Title: srlA (PTS system glucitol/sorbitol-specific EIIC component) in Escherichia coli [P56579]

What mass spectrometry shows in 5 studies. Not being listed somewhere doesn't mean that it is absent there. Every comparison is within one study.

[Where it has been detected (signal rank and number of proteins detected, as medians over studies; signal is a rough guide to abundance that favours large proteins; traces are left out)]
cultured cells [#1300 of 2400 (3 studies, 1300 to 1600)]
cultured cells (Escherichia coli with Escherichia virus T7) [#1800 of 2700 (1 study)]

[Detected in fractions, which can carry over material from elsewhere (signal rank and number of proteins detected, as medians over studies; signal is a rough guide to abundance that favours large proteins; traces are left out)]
cultured cells, membrane vesicles, gradient fraction 4 [#470 of 2000 (1 study)]
cultured cells, membrane vesicles, gradient fraction 5 [#490 of 2000 (1 study)]
cultured cells, membrane vesicles, gradient fraction 3 [#450 of 1600 (1 study)]
cultured cells, membrane vesicles, gradient fraction 6 [#580 of 2000 (1 study)]

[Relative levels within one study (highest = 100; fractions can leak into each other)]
fractions of cultured cells: membrane vesicles, gradient fraction 4 100, membrane vesicles, gradient fraction 5 89, membrane vesicles, gradient fraction 3 87, membrane vesicles, gradient fraction 6 68, down to membrane vesicles 31